## XP_003127419.3, myosin-binding protein C, fast-type, Sus scrofa

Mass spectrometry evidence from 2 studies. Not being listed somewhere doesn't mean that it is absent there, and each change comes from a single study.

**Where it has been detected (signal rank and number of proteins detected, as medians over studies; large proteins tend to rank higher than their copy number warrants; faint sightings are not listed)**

- biceps femoris muscle [#21 of 910 (1 study)]
- triceps brachii muscle [#26 of 950 (1 study)]
- skeletal muscle (upper arm) [#49 of 1600 (1 study)]
- skeletal muscle [#52 of 1800 (2 studies, 33 to 71)]
- skeletal muscle (thigh) [#61 of 1700 (1 study)]

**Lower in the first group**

- skeletal muscle of domestic pigs; DMD exon 52 deletion vs wild type, younger than 1 week: 20× (n=4)
- skeletal muscle of domestic pigs; DMD exon 52 deletion vs wild type, 4 months old: 2.2× (n=4)